**Efemp2 EGF containing fibulin extracellular matrix protein 2 in Rattus norvegicus**

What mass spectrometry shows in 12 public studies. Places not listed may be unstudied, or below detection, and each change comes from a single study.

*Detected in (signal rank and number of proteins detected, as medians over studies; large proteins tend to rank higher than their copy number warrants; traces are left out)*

* bone marrow mesenchymal stromal cells  #380 of 7300 (1 study)
* urine  #430 of 1900 (1 study)
* cerebrospinal fluid  #440 of 990 (1 study)
* glomerulus  #2600 of 6200 (1 study)
* lung  #3000 of 7600 (2 studies, 2000 to 4000)
* skeletal muscle  #2100 of 3400 (1 study)
* kidney  #3000 of 5100 (1 study)
* testis  #3400 of 5600 (1 study)
* primitive heart tube  #4000 of 7100 (1 study)
* neurointermediate lobe of pituitary  #4300 of 7400 (2 studies, 4100 to 4500)
* heart primordium  #4600 of 7200 (1 study)

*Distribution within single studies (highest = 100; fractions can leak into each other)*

* skeletal muscle 100, lung 82, kidney 48, testis 40

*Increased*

* 3D spheroid culture vs 2D monolayer culture — primary cells from DMBA-induced mammary tumours of female Wistar rats, expanded in culture — 11× (n=5)

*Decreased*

* angiotumoroid (tumor cells plus microvascular fragments) vs tumor cell spheroid — angiotumoroids of primary rat breast tumor cells co-cultured with adipose-derived microvascular fragments in low-attachment culture vs spheroids of primary rat breast tumor cells grown in low-attachment culture — 5.7× (n=4)
* angiotumoroid (tumor cells plus microvascular fragments) vs microvascular fragment spheroid — angiotumoroids of primary rat breast tumor cells co-cultured with adipose-derived microvascular fragments in low-attachment culture vs spheroids of rat adipose-derived microvascular fragments grown in low-attachment culture — 3.2× (n=4)
* 3 days of differentiation vs undifferentiated myoblasts — membrane-enriched fraction of rat L6 myoblast cell line differentiated into myotubes — 1.4× (n=3)
* 7-day myotubes vs undifferentiated myoblasts — membrane-enriched fraction of rat L6 myoblast cell line differentiated into myotubes — 1.9× (n=3)

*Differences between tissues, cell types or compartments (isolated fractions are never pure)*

* lung vs kidney — Rattus norvegicus — 1.6× higher (n=4)
* leg muscle vs kidney — Rattus norvegicus — 1.9× higher (n=4)